LDBPK_310010 – 5-methyltetrahydropteroyltriglutamate--homocysteine S-methyltransferase, Leishmania donovani [E9BMC4]

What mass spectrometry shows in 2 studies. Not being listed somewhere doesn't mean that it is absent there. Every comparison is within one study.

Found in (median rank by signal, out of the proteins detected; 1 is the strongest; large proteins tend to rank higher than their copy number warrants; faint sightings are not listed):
cultured cells  #620 of 5800 (2 studies, 460 to 770)
axenic amastigotes  #730 of 2500 (1 study)

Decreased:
24 h putrescine starvation vs putrescine-supplemented 0 h, in Leishmania donovani ornithine decarboxylase deletion (del-odc) promastigotes: 1.8× (n=3)
48 h putrescine starvation vs putrescine-supplemented 0 h, in Leishmania donovani ornithine decarboxylase deletion (del-odc) promastigotes: 2.1× (n=3)
24 h spermidine starvation vs spermidine-supplemented 0 h, in Leishmania donovani spermidine synthase deletion (del-spdsyn) promastigotes: 1.5× (n=3)
48 h spermidine starvation vs spermidine-supplemented 0 h, in Leishmania donovani spermidine synthase deletion (del-spdsyn) promastigotes: 1.6× (n=3)